## Sus scrofa GKN1 Gastrokine-1

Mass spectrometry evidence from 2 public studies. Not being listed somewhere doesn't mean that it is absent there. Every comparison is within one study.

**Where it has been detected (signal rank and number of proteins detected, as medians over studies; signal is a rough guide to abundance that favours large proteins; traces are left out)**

- stomach fundus  rank 17 of 2400 (1 study)
- duodenum  rank 180 of 3500 (1 study)

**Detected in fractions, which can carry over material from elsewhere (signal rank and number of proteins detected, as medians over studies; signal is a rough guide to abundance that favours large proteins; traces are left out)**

- gastric parietal cells, stimulation-associated vesicles  rank 320 of 2400 (1 study)
- gastric parietal cells, tubulovesicles  rank 330 of 2400 (1 study)